PE O-18:1_20:5

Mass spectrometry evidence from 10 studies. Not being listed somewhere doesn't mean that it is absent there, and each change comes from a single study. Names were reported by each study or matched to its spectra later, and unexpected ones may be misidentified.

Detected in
• left ventricle (Homo sapiens): 2 studies
• skeletal muscle (Danio rerio): 1 study
• tongue (Homo sapiens): 1 study
• RCC4 cells (Homo sapiens): 1 study
• MCF10A cells (Homo sapiens): 1 study
• adrenal gland (Mus musculus): 1 study
• brown adipose tissue (Mus musculus): 1 study
• eye (Mus musculus): 1 study
• kidney (Mus musculus): 1 study
• liver (Mus musculus): 1 study
• small intestine (Mus musculus): 1 study
• white adipose tissue (Mus musculus): 1 study
• heart (Mus musculus): 1 study
• CD8+ T cells (Mus musculus): 1 study
• optic tectum (Xenopus laevis): 1 study

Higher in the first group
• adrenal gland of 8-10 week old male C57BL/6J mice | Fads2 knockout vs wild type | 3.5× (n=3)
• brown adipose tissue of 8-10 week old male C57BL/6J mice | Fads2 knockout vs wild type | 2.2× (n=3)
• eye of 8-10 week old male C57BL/6J mice | Fads2 knockout vs wild type | 2.2× (n=3)
• kidney of 8-10 week old male C57BL/6J mice | Fads2 knockout vs wild type | 3.3× (n=3)
• liver of 8-10 week old male C57BL/6J mice | Fads2 knockout vs wild type | 1.7× (n=3)
• human MCF-10A mammary epithelial cells | omega-6/omega-3 ratio 1:2 vs 1:1 supplementation, in wild-type cells | 1.6× (n=5)
• human MCF-10A mammary epithelial cells | omega-6/omega-3 ratio 1:2 vs 1:1 supplementation, in PIK3CA H1047R/+ cells | 1.5× (n=5)

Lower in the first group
• human MCF-10A mammary epithelial cells | omega-6/omega-3 ratio 10:1 vs 1:1 supplementation, in wild-type cells | 17× (n=5)
• human MCF-10A mammary epithelial cells | omega-6/omega-3 ratio 10:1 vs 1:1 supplementation, in PIK3CA H1047R/+ cells | 18× (n=5)